== Zea mays lox5, Lipoxygenase ==

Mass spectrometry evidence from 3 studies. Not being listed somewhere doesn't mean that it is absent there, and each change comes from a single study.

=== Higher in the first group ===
* RuBisCO-depleted leaf extracts of maize inbred B73; drought (10 days) vs well-watered, in inbred B73: 2.1-fold (n=3)

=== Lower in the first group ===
* leaves of popcorn maize seedlings of the osmotic-tolerant inbred line 1824-2; PEG osmotic stress vs control in tolerant line: 3.8-fold (n=3)
* roots of popcorn inbred line P2 (high nitrogen use efficiency) at V6 stage; low nitrogen (10% N) vs high nitrogen (100% N): 3.9-fold (n=3)